## Caenorhabditis elegans CELE_D1086.1, T20D4.11-like domain-containing protein

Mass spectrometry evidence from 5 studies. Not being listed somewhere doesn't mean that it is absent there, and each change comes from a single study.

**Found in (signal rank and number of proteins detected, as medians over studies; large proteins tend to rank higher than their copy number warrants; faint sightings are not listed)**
* adult worm  rank 630 of 1900 (1 study)

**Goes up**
* single whole adult Caenorhabditis elegans worms | adult day 10 vs adult day 1 | 4.4-fold (n=10)
* single whole adult Caenorhabditis elegans worms | adult day 5 vs adult day 1 | 2.6-fold (n=11)
* whole adult C. elegans worms | day 5 vs day 1 of adulthood, wild type | 7.5-fold (n=4)
* whole adult C. elegans worms | day 15 vs day 1 of adulthood, wild type | 8.7-fold (n=4)
* whole adult C. elegans worms | daf-2(e1370) vs wild type, both at day 15 of adulthood | 2.2-fold (n=4)
* whole adult Caenorhabditis elegans worms fed E. coli HT115 | adult day 12 vs adult day 2, both control RNAi | 3.2-fold (n=5)
* 1-day-old adult Caenorhabditis elegans sek-1 mutant worms | cisplatin (300 ug/ml, 6 h) vs untreated, in sek-1 mutants | 1.3-fold (n=4)

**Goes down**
* single whole aged Caenorhabditis elegans worms | mobility class C vs mobility class A | 5.4-fold (n=10)
* single whole aged Caenorhabditis elegans worms | mobility class C vs mobility class B | 6-fold (n=10)
* whole 4-day-old adult Caenorhabditis elegans EG1285 unc-47p::GFP GABAergic reporter worms | 200 µg/mL silica nanoparticles vs water mock control | 4.4-fold (n=6)